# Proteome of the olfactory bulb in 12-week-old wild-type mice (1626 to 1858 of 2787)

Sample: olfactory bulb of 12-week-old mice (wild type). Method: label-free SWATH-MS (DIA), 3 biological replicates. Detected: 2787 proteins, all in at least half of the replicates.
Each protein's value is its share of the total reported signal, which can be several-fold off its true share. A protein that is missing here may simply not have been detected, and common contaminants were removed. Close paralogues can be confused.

| Rank | Gene | Share (ppm) |
| --- | --- | --- |
| 1626 | Q91V76 | 69 |
| 1627 | Ap3s2 | 69 |
| 1628 | Supt16 | 69 |
| 1629 | Hmox2 | 69 |
| 1630 | Prpsap1 | 69 |
| 1631 | Rab5b | 69 |
| 1632 | Cope | 69 |
| 1633 | Nampt | 69 |
| 1634 | Mdp1 | 69 |
| 1635 | Ckap4 | 69 |
| 1636 | Rrbp1 | 69 |
| 1637 | Gatd1 | 69 |
| 1638 | Rap1b | 68 |
| 1639 | Pex5l | 68 |
| 1640 | Gmppb | 68 |
| 1641 | Csrp1 | 68 |
| 1642 | Aspa | 68 |
| 1643 | Ank1 | 68 |
| 1644 | Stmn1 | 68 |
| 1645 | Thrap3 | 68 |
| 1646 | Cygb | 68 |
| 1647 | Abhd6 | 68 |
| 1648 | Cpne4 | 68 |
| 1649 | Apool | 68 |
| 1650 | Cracdl | 68 |
| 1651 | Sms | 67 |
| 1652 | Gorasp2 | 67 |
| 1653 | Eif4g2 | 67 |
| 1654 | Rnf14 | 67 |
| 1655 | Exog | 67 |
| 1656 | Nme3 | 67 |
| 1657 | Selenom | 67 |
| 1658 | Rap1a | 67 |
| 1659 | Adss1 | 67 |
| 1660 | Pex19 | 66 |
| 1661 | Abhd16a | 66 |
| 1662 | Wdr44 | 66 |
| 1663 | Ubxn6 | 66 |
| 1664 | Fuom | 66 |
| 1665 | Timm44 | 66 |
| 1666 | Ergic1 | 66 |
| 1667 | Nova2 | 66 |
| 1668 | Chga | 66 |
| 1669 | Plppr4 | 66 |
| 1670 | Coro1b | 65 |
| 1671 | Myl9 | 65 |
| 1672 | Rbm39 | 65 |
| 1673 | Alcam | 65 |
| 1674 | Anp32b | 65 |
| 1675 | Eif4e | 65 |
| 1676 | Gm9774 | 64 |
| 1677 | Drg2 | 64 |
| 1678 | Actr10 | 64 |
| 1679 | Macrod1 | 64 |
| 1680 | Psmd5 | 64 |
| 1681 | Abcd3 | 64 |
| 1682 | Myo1c | 64 |
| 1683 | Sorl1 | 64 |
| 1684 | Mob4 | 64 |
| 1685 | Hmga1 | 64 |
| 1686 | Trappc2l | 64 |
| 1687 | Rbm3 | 64 |
| 1688 | Sart3 | 64 |
| 1689 | Ssrp1 | 64 |
| 1690 | Exoc7 | 64 |
| 1691 | Ubxn1 | 64 |
| 1692 | Cacnb3 | 63 |
| 1693 | Rlbp1 | 63 |
| 1694 | Glrx5 | 63 |
| 1695 | Nadk2 | 63 |
| 1696 | Rpl10 | 63 |
| 1697 | Clint1 | 63 |
| 1698 | Klc4 | 63 |
| 1699 | Atp9a | 63 |
| 1700 | Postn | 63 |
| 1701 | Ranbp3 | 63 |
| 1702 | Htra2 | 63 |
| 1703 | Snap29 | 63 |
| 1704 | Spryd4 | 63 |
| 1705 | Metap2 | 63 |
| 1706 | Ric8b | 62 |
| 1707 | Srp54 | 62 |
| 1708 | Abhd10 | 62 |
| 1709 | Epn2 | 62 |
| 1710 | Atpaf1 | 62 |
| 1711 | Plch2 | 62 |
| 1712 | Braf | 62 |
| 1713 | Nisch | 62 |
| 1714 | Pptc7 | 62 |
| 1715 | Hip1r | 62 |
| 1716 | Wipf3 | 62 |
| 1717 | Rpl23a | 62 |
| 1718 | Tecr | 62 |
| 1719 | Clu | 62 |
| 1720 | Cald1 | 61 |
| 1721 | Rab12 | 61 |
| 1722 | Ak4 | 61 |
| 1723 | Pip4k2c | 61 |
| 1724 | Eloc | 61 |
| 1725 | Cnot1 | 61 |
| 1726 | Rdh14 | 61 |
| 1727 | Iscu | 61 |
| 1728 | Lzic | 61 |
| 1729 | Lypla1 | 61 |
| 1730 | Kpna3 | 61 |
| 1731 | Tecpr1 | 61 |
| 1732 | Cryzl2 | 61 |
| 1733 | Serpinc1 | 61 |
| 1734 | Ilk | 60 |
| 1735 | Gabrb2 | 60 |
| 1736 | Tmx3 | 60 |
| 1737 | Exoc4 | 60 |
| 1738 | Ddi2 | 60 |
| 1739 | Acin1 | 60 |
| 1740 | Vps50 | 60 |
| 1741 | Wasf3 | 60 |
| 1742 | Isca2 | 60 |
| 1743 | Astn1 | 60 |
| 1744 | Dpp10 | 60 |
| 1745 | Sar1a | 60 |
| 1746 | Pycr2 | 60 |
| 1747 | Nif3l1 | 60 |
| 1748 | Acot2 | 60 |
| 1749 | Dhps | 59 |
| 1750 | Dlgap4 | 59 |
| 1751 | Fahd1 | 59 |
| 1752 | Fnta | 59 |
| 1753 | Ptpn23 | 59 |
| 1754 | Ensa | 59 |
| 1755 | Cdh2 | 59 |
| 1756 | Sdhc | 59 |
| 1757 | Dcaf7 | 59 |
| 1758 | U2surp | 59 |
| 1759 | Gabrb3 | 59 |
| 1760 | Jup | 59 |
| 1761 | Slc25a23 | 59 |
| 1762 | Stk24 | 59 |
| 1763 | Dync1i2 | 59 |
| 1764 | Cad | 59 |
| 1765 | Erp44 | 58 |
| 1766 | Lin7c | 58 |
| 1767 | Lars1 | 58 |
| 1768 | Gpx3 | 58 |
| 1769 | Gdpd1 | 58 |
| 1770 | Syn3 | 58 |
| 1771 | Ado | 58 |
| 1772 | Rpl19 | 58 |
| 1773 | Rcc2 | 58 |
| 1774 | Nmral1 | 58 |
| 1775 | Olfm1 | 58 |
| 1776 | Pdcd10 | 58 |
| 1777 | Naga | 58 |
| 1778 | Sbf1 | 57 |
| 1779 | Osbp | 57 |
| 1780 | Vps28 | 57 |
| 1781 | Sf3a3 | 57 |
| 1782 | Pitrm1 | 57 |
| 1783 | Htt | 57 |
| 1784 | Camkk2 | 57 |
| 1785 | Ggct | 57 |
| 1786 | Rpl17 | 57 |
| 1787 | Pak2 | 56 |
| 1788 | Pde1b | 56 |
| 1789 | Txndc12 | 56 |
| 1790 | Poldip2 | 56 |
| 1791 | Ptprd | 56 |
| 1792 | Csnk2b | 56 |
| 1793 | Dgkz | 56 |
| 1794 | Aip | 56 |
| 1795 | Stub1 | 56 |
| 1796 | Impdh2 | 56 |
| 1797 | Hnmt | 56 |
| 1798 | Ptpra | 56 |
| 1799 | Wdr11 | 56 |
| 1800 | Srsf5 | 55 |
| 1801 | Ccsap | 55 |
| 1802 | Gss | 55 |
| 1803 | Srpk2 | 55 |
| 1804 | Nos1 | 55 |
| 1805 | Farsb | 55 |
| 1806 | QNG1 | 55 |
| 1807 | Asns | 55 |
| 1808 | Ttc39c | 55 |
| 1809 | Mical3 | 55 |
| 1810 | Dek | 55 |
| 1811 | Gstk1 | 55 |
| 1812 | Hip1 | 55 |
| 1813 | Copg1 | 54 |
| 1814 | Atp8a1 | 54 |
| 1815 | Rraga | 54 |
| 1816 | Eif6 | 54 |
| 1817 | Eea1 | 54 |
| 1818 | Stk39 | 54 |
| 1819 | Ptcd3 | 54 |
| 1820 | Srp72 | 54 |
| 1821 | Pten | 54 |
| 1822 | Tbcb | 54 |
| 1823 | L2hgdh | 54 |
| 1824 | Tbca | 54 |
| 1825 | Srsf4 | 54 |
| 1826 | Fam162a | 54 |
| 1827 | Rapgef2 | 54 |
| 1828 | Msi2 | 54 |
| 1829 | Ube3a | 53 |
| 1830 | M6pr | 53 |
| 1831 | Commd9 | 53 |
| 1832 | Fermt2 | 53 |
| 1833 | Dgkg | 53 |
| 1834 | Ccdc22 | 53 |
| 1835 | App | 53 |
| 1836 | Gspt1 | 53 |
| 1837 | Tiam1 | 53 |
| 1838 | Ptrh2 | 53 |
| 1839 | Ftl1 | 53 |
| 1840 | Washc1 | 52 |
| 1841 | Ndel1 | 52 |
| 1842 | Oxsr1 | 52 |
| 1843 | Pcyt2 | 52 |
| 1844 | Acaca | 52 |
| 1845 | Gid8 | 52 |
| 1846 | Eif3k | 52 |
| 1847 | Arhgap35 | 52 |
| 1848 | Ipo4 | 52 |
| 1849 | Dip2b | 52 |
| 1850 | Gldc | 52 |
| 1851 | Dnajb6 | 52 |
| 1852 | Pcnp | 52 |
| 1853 | Slc38a3 | 52 |
| 1854 | Flot2 | 52 |
| 1855 | Brox | 52 |
| 1856 | Wbp2 | 51 |
| 1857 | RO60 | 51 |
| 1858 | Arhgdib | 51 |